# C4B63_85g53, fatty acyl CoA synthetase 2, Trypanosoma cruzi [C4B63_85g53-t42_1-p1]

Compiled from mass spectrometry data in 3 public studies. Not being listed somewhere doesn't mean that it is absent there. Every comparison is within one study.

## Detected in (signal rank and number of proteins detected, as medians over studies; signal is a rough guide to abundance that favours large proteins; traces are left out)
• trypomastigotes  #1000 of 2300 (1 study)

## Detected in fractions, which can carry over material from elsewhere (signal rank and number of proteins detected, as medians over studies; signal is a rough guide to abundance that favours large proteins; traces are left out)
• cultured cells, soluble fraction  #250 of 2000 (1 study)

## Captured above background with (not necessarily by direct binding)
• immunoprecipitates from Trypanosoma cruzi Dm28c epimastigote lysates; anti-eIF4E4 IP vs control IgG IP, nutritional stress: 2.3× (n=2)